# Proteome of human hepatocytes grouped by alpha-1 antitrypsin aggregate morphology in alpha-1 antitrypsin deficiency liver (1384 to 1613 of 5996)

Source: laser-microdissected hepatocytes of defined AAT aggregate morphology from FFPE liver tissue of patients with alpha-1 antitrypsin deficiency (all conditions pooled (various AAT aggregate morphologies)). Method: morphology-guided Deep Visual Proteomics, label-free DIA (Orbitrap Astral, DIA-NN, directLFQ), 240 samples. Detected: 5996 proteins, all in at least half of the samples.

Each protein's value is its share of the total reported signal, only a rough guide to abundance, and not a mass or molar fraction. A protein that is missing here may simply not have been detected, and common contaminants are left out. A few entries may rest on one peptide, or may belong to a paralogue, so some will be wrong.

rank	gene_name	name	amount (ppm)	found_in
1384	RPS5	Small ribosomal subunit protein uS7	76	228/240
1385	EPB41L2	Band 4.1-like protein 2	76	238/240
1386	PPM1A	Protein phosphatase 1A	76	225/240
1387	SLC27A4	Long-chain fatty acid transport protein 4	76	237/240
1388	EIF2B3	Translation initiation factor eIF2B subunit gamma	75	234/240
1389	SPG7	Mitochondrial inner membrane m-AAA protease component paraplegin	75	239/240
1390	ECM1	Extracellular matrix protein 1	75	232/240
1391	EIF4A2	Eukaryotic initiation factor 4A-II	75	240/240
1392	SUCLA2	Succinate--CoA ligase [ADP-forming] subunit beta, mitochondrial	75	240/240
1393	LAMP2	Lysosome-associated membrane glycoprotein 2	75	240/240
1394	SEC11C	Signal peptidase complex catalytic subunit SEC11C	75	239/240
1395	BLVRA	Biliverdin reductase A	75	240/240
1396	CAMK2D	Calcium/calmodulin-dependent protein kinase type II subunit delta	75	240/240
1397	AP1M1	AP-1 complex subunit mu-1	75	240/240
1398	ABCE1	ATP-binding cassette sub-family E member 1	75	239/240
1399	DIABLO	Diablo IAP-binding mitochondrial protein	75	240/240
1400	SRRM2	Serine/arginine repetitive matrix protein 2	75	233/240
1401	CRYM	Ketimine reductase mu-crystallin	74	227/240
1402	SMARCA5	SWI/SNF-related matrix-associated actin-dependent regulator of chromatin subfamily A member 5	74	224/240
1403	AKR1B1	Aldo-keto reductase family 1 member B1	74	240/240
1404	PHKG2	Phosphorylase b kinase gamma catalytic chain, liver/testis isoform	74	240/240
1405	DDX19B	ATP-dependent RNA helicase DDX19B	74	237/240
1406	DARS2	Aspartate--tRNA ligase, mitochondrial	74	240/240
1407	SURF1	Surfeit locus protein 1	74	240/240
1408	ALG2	Alpha-1,3/1,6-mannosyltransferase ALG2	74	240/240
1409	NUP93	Nuclear pore complex protein Nup93	74	237/240
1410	CTSB	Cathepsin B	74	239/240
1411	BCO2	Carotenoid-cleaving dioxygenase, mitochondrial	74	238/240
1412	DHRS1	Dehydrogenase/reductase SDR family member 1	74	240/240
1413	COX7A2L	Cytochrome c oxidase subunit 7A2-like, mitochondrial	74	230/240
1414	YWHAQ	14-3-3 protein theta	73	239/240
1415	HLA-C	HLA class I histocompatibility antigen, C alpha chain	73	229/240
1416	KIAA1217	Sickle tail protein homolog	73	227/240
1417	PITPNA	Phosphatidylinositol transfer protein alpha isoform	73	240/240
1418	THOP1	Thimet oligopeptidase	73	240/240
1419	AIMP1	Aminoacyl tRNA synthase complex-interacting multifunctional protein 1	73	240/240
1420	ABLIM3	Actin-binding LIM protein 3	73	238/240
1421	DPP4	Dipeptidyl peptidase 4	73	240/240
1422	PAFAH1B1	Platelet-activating factor acetylhydrolase IB subunit beta	73	233/240
1423	MGLL	Monoglyceride lipase	72	240/240
1424	OTUB1	Ubiquitin thioesterase OTUB1	72	230/240
1425	SNRPE	Small nuclear ribonucleoprotein E	72	238/240
1426	TMED4	Transmembrane emp24 domain-containing protein 4	72	238/240
1427	IRGQ	Immunity-related GTPase family Q protein	72	232/240
1428	AP3B1	AP-3 complex subunit beta-1	72	239/240
1429	COPZ1	Coatomer subunit zeta-1	72	240/240
1430	RPL36	Large ribosomal subunit protein eL36	72	228/240
1431	CGNL1	Cingulin-like protein 1	72	231/240
1432	TOLLIP	Toll-interacting protein	72	240/240
1433	HSPA4L	Heat shock 70 kDa protein 4L	72	239/240
1434	VPS13C	Intermembrane lipid transfer protein VPS13C	72	238/240
1435	RPS6KA3	Ribosomal protein S6 kinase alpha-3	72	240/240
1436	ASMTL	Probable bifunctional dTTP/UTP pyrophosphatase/methyltransferase protein	72	240/240
1437	LDHAL6B	L-lactate dehydrogenase A-like 6B	72	240/240
1438	AGPAT3	1-acyl-sn-glycerol-3-phosphate acyltransferase gamma	72	233/240
1439	PMVK	Phosphomevalonate kinase	72	240/240
1440	LDHB	L-lactate dehydrogenase B chain	71	240/240
1441	NANS	N-acetylneuraminate-9-phosphate synthase	71	239/240
1442	AOC3	Amine oxidase [copper-containing] 3	71	240/240
1443	TMEM43	Transmembrane protein 43	71	240/240
1444	RPL17	Large ribosomal subunit protein uL22	71	224/240
1445	SNX3	Sorting nexin-3	71	235/240
1446	ARPC5L	Actin-related protein 2/3 complex subunit 5-like protein	71	239/240
1447	IGKV3-20	Immunoglobulin kappa variable 3-20	71	237/240
1448	PARVA	Alpha-parvin	71	240/240
1449	AIFM2	Ferroptosis suppressor protein 1	70	239/240
1450	SYPL1	Synaptophysin-like protein 1	70	238/240
1451	WASHC2A	WASH complex subunit 2A	70	236/240
1452	ABHD16A	Phosphatidylserine lipase ABHD16A	70	234/240
1453	RABGGTA	Geranylgeranyl transferase type-2 subunit alpha	70	232/240
1454	CLTA	Clathrin light chain A	70	220/240
1455	CLIC4	Chloride intracellular channel protein 4	70	240/240
1456	XPO7	Exportin-7	70	230/240
1457	SNX5	Sorting nexin-5	70	233/240
1458	TXNDC12	Thioredoxin domain-containing protein 12	70	228/240
1459	SRP72	Signal recognition particle subunit SRP72	70	240/240
1460	UBA7	Ubiquitin-like modifier-activating enzyme 7	70	240/240
1461	CALM1/CALM2/CALM3	Calmodulin-1	70	231/240
1462	NDUFA5	NADH dehydrogenase [ubiquinone] 1 alpha subcomplex subunit 5	70	240/240
1463	HRG	Histidine-rich glycoprotein	70	240/240
1464	STAU1	Double-stranded RNA-binding protein Staufen homolog 1	70	239/240
1465	COQ5	2-methoxy-6-polyprenyl-1,4-benzoquinol methylase, mitochondrial	69	239/240
1466	SHPK	Sedoheptulokinase	69	236/240
1467	GSDMD	Gasdermin-D	69	236/240
1468	KHDRBS1	KH domain-containing, RNA-binding, signal transduction-associated protein 1	69	225/240
1469	BCL2L13	Bcl-2-like protein 13	69	238/240
1470	LAMB2	Laminin subunit beta-2	69	238/240
1471	FLAD1	FAD synthase	69	240/240
1472	ATP6V0D1	V-type proton ATPase subunit d 1	69	233/240
1473	PRRC1	Protein PRRC1	69	240/240
1474	H2AX	Histone H2AX	69	240/240
1475	ETHE1	Persulfide dioxygenase ETHE1, mitochondrial	69	231/240
1476	GCHFR	GTP cyclohydrolase 1 feedback regulatory protein	69	240/240
1477	ADSS2	Adenylosuccinate synthetase isozyme 2	68	240/240
1478	MAN2A1	Alpha-mannosidase 2	68	236/240
1479	PSMB8	Proteasome subunit beta type-8	68	226/240
1480	GCKR	Glucokinase regulatory protein	68	239/240
1481	PRELP	Prolargin	68	238/240
1482	RCC1	Regulator of chromosome condensation	68	235/240
1483	CDC42BPB	Serine/threonine-protein kinase MRCK beta	67	240/240
1484	SH3BGRL3	SH3 domain-binding glutamic acid-rich-like protein 3	67	238/240
1485	RAB21	Ras-related protein Rab-21	67	238/240
1486	F11R	Junctional adhesion molecule A	67	239/240
1487	KYAT3	Kynurenine--oxoglutarate transaminase 3	67	236/240
1488	CORO1B	Coronin-1B	67	239/240
1489	PLD3	5'-3' exonuclease PLD3	67	240/240
1490	NID1	Nidogen-1	67	233/240
1491	LRRC40	Leucine-rich repeat-containing protein 40	67	233/240
1492	ABCB1	ATP-dependent translocase ABCB1	67	239/240
1493	ATP5ME	ATP synthase F(0) complex subunit e, mitochondrial	67	240/240
1494	THBS1	Thrombospondin-1	67	236/240
1495	RMDN1	Regulator of microtubule dynamics protein 1	67	236/240
1496	UBE2K	Ubiquitin-conjugating enzyme E2 K	67	240/240
1497	BAX	Apoptosis regulator BAX	66	239/240
1498	SEC63	Translocation protein SEC63 homolog	66	240/240
1499	CDC37	Hsp90 co-chaperone Cdc37	66	236/240
1500	APOA4	Apolipoprotein A-IV	66	236/240
1501	ABCB8	Mitochondrial potassium channel ATP-binding subunit	66	230/240
1502	COA3	Cytochrome c oxidase assembly factor 3 homolog, mitochondrial	66	227/240
1503	FUOM	Fucose mutarotase	66	240/240
1504	AMT	Aminomethyltransferase, mitochondrial	66	238/240
1505	ACAT2	Acetyl-CoA acetyltransferase, cytosolic	66	240/240
1506	CARS2	Probable cysteine--tRNA ligase, mitochondrial	66	240/240
1507	IMPDH2	Inosine-5'-monophosphate dehydrogenase 2	66	234/240
1508	RRAS2	Ras-related protein R-Ras2	66	235/240
1509	NDUFB8	NADH dehydrogenase [ubiquinone] 1 beta subcomplex subunit 8, mitochondrial	66	238/240
1510	EIF3H	Eukaryotic translation initiation factor 3 subunit H	65	238/240
1511	GGCT	Gamma-glutamylcyclotransferase	65	240/240
1512	FBLN1	Fibulin-1	65	239/240
1513	DNAJA1	DnaJ homolog subfamily A member 1	65	240/240
1514	SDR39U1	Epimerase family protein SDR39U1	65	235/240
1515	PSMD4	26S proteasome non-ATPase regulatory subunit 4	65	234/240
1516	PTGFRN	Prostaglandin F2 receptor negative regulator	65	239/240
1517	SKIC2	Superkiller complex protein 2	65	240/240
1518	DNM1L	Dynamin-1-like protein	65	240/240
1519	BCKDK	Branched-chain alpha-ketoacid dehydrogenase kinase	65	240/240
1520	SULT1B1	Sulfotransferase 1B1	65	238/240
1521	CCT6B	T-complex protein 1 subunit zeta-2	65	237/240
1522	NRAS	GTPase NRas	65	236/240
1523	GLRX5	Glutaredoxin-related protein 5, mitochondrial	65	240/240
1524	NDUFB5	NADH dehydrogenase [ubiquinone] 1 beta subcomplex subunit 5, mitochondrial	64	235/240
1525	PAK2	Serine/threonine-protein kinase PAK 2	64	231/240
1526	SLC25A42	Mitochondrial coenzyme A transporter SLC25A42	64	240/240
1527	KDSR	3-ketodihydrosphingosine reductase	64	239/240
1528	IGKV4-1	Immunoglobulin kappa variable 4-1	64	233/240
1529	ANP32B	Acidic leucine-rich nuclear phosphoprotein 32 family member B	64	231/240
1530	SKIC3	Superkiller complex protein 3	64	238/240
1531	ITGA2B	Integrin alpha-IIb	64	232/240
1532	NAP1L4	Nucleosome assembly protein 1-like 4	64	240/240
1533	AGRN	Agrin	64	239/240
1534	TM9SF2	Transmembrane 9 superfamily member 2	64	230/240
1535	SFXN5	Sideroflexin-5	64	228/240
1536	NDUFAF3	NADH dehydrogenase [ubiquinone] 1 alpha subcomplex assembly factor 3	64	227/240
1537	ATP5MK	ATP synthase F(0) complex subunit k, mitochondrial	64	234/240
1538	CYP4F12	Cytochrome P450 4F12	64	238/240
1539	RER1	Protein RER1	64	240/240
1540	KYNU	Kynureninase	64	235/240
1541	BCLAF1	Bcl-2-associated transcription factor 1	63	230/240
1542	NAGLU	Alpha-N-acetylglucosaminidase	63	240/240
1543	BPNT1	3'(2'),5'-bisphosphate nucleotidase 1	63	240/240
1544	PANK4	4'-phosphopantetheine phosphatase	63	237/240
1545	PHYH	Phytanoyl-CoA dioxygenase, peroxisomal	63	229/240
1546	CNOT1	CCR4-NOT transcription complex subunit 1	63	239/240
1547	C9	Complement component C9	63	237/240
1548	ACP2	Lysosomal acid phosphatase	63	234/240
1549	GMDS	GDP-mannose 4,6 dehydratase	63	237/240
1550	PRODH	Proline dehydrogenase 1, mitochondrial	63	239/240
1551	ITIH1	Inter-alpha-trypsin inhibitor heavy chain H1	63	240/240
1552	OSTF1	Osteoclast-stimulating factor 1	63	240/240
1553	LGALS3	Galectin-3	63	234/240
1554	DERA	Deoxyribose-phosphate aldolase	63	240/240
1555	ARHGEF10L	Rho guanine nucleotide exchange factor 10-like protein	63	240/240
1556	F9	Coagulation factor IX	62	231/240
1557	CSK	Tyrosine-protein kinase CSK	62	233/240
1558	EXOC3L4	Exocyst complex component 3-like protein 4	62	240/240
1559	C1S	Complement C1s subcomponent	62	235/240
1560	GBA1	Lysosomal acid glucosylceramidase	62	240/240
1561	UFD1	Ubiquitin recognition factor in ER-associated degradation protein 1	62	232/240
1562	PTPN11	Tyrosine-protein phosphatase non-receptor type 11	62	239/240
1563	IGKV3D-11/IGKV3-11	Immunoglobulin kappa variable 3D-11	62	219/240
1564	UCHL5	Ubiquitin carboxyl-terminal hydrolase isozyme L5	62	237/240
1565	SNRNP70	U1 small nuclear ribonucleoprotein 70 kDa	62	230/240
1566	WARS1	Tryptophan--tRNA ligase, cytoplasmic	62	240/240
1567	COMT	Catechol O-methyltransferase	62	240/240
1568	ACSL3	Fatty acid CoA ligase Acsl3	62	239/240
1569	DGLUCY	D-glutamate cyclase, mitochondrial	62	236/240
1570	NAT8	N-acetyltransferase 8	62	239/240
1571	CHID1	Chitinase domain-containing protein 1	62	240/240
1572	PHYHD1	Phytanoyl-CoA dioxygenase domain-containing protein 1	62	231/240
1573	NUCB2	Nucleobindin-2	61	232/240
1574	CYP51A1	Lanosterol 14-alpha demethylase	61	240/240
1575	COLGALT1	Procollagen galactosyltransferase 1	61	233/240
1576	MAN2B2	Epididymis-specific alpha-mannosidase	61	238/240
1577	CPSF3	Cleavage and polyadenylation specificity factor subunit 3	61	234/240
1578	SNRPB	Small nuclear ribonucleoprotein-associated proteins B and B'	61	230/240
1579	MOCOS	Molybdenum cofactor sulfurase	61	239/240
1580	ASCC3	Activating signal cointegrator 1 complex subunit 3	61	240/240
1581	SLC22A1	Solute carrier family 22 member 1	61	238/240
1582	SEC23B	Protein transport protein Sec23B	61	240/240
1583	MCFD2	Multiple coagulation factor deficiency protein 2	61	239/240
1584	GTF2I	General transcription factor II-I	61	238/240
1585	ATPAF2	ATP synthase mitochondrial F1 complex assembly factor 2	61	240/240
1586	NDUFB9	NADH dehydrogenase [ubiquinone] 1 beta subcomplex subunit 9	61	240/240
1587	LAMA5	Laminin subunit alpha-5	61	239/240
1588	ENPEP	Glutamyl aminopeptidase	61	239/240
1589	RMDN2	Regulator of microtubule dynamics protein 2	61	239/240
1590	TOMM22	Mitochondrial import receptor subunit TOM22 homolog	61	237/240
1591	GNA13	Guanine nucleotide-binding protein subunit alpha-13	61	238/240
1592	ERLIN1	Erlin-1	60	240/240
1593	ORM2	Alpha-1-acid glycoprotein 2	60	223/240
1594	HNRNPL	Heterogeneous nuclear ribonucleoprotein L	60	239/240
1595	UBQLN1	Ubiquilin-1	60	239/240
1596	BAG6	Large proline-rich protein BAG6	60	228/240
1597	DHX30	ATP-dependent RNA helicase DHX30	60	239/240
1598	CUL4A	Cullin-4A	60	240/240
1599	CSRP1	Cysteine and glycine-rich protein 1	60	234/240
1600	DHCR24	Delta(24)-sterol reductase	60	239/240
1601	HLA-DRA	HLA class II histocompatibility antigen, DR alpha chain	60	238/240
1602	PURA	Transcriptional activator protein Pur-alpha	60	240/240
1603	DSTN	Destrin	60	235/240
1604	PBDC1	Protein PBDC1	60	231/240
1605	PTPA	Serine/threonine-protein phosphatase 2A activator	60	236/240
1606	CORO1A	Coronin-1A	60	235/240
1607	PICALM	Phosphatidylinositol-binding clathrin assembly protein	60	238/240
1608	MTREX	Exosome RNA helicase MTR4	60	240/240
1609	SQSTM1	Sequestosome-1	60	232/240
1610	SEC24B	Protein transport protein Sec24B	60	237/240
1611	BGN	Biglycan	59	240/240
1612	CYP4V2	Cytochrome P450 4V2	59	239/240
1613	UBXN4	UBX domain-containing protein 4	59	238/240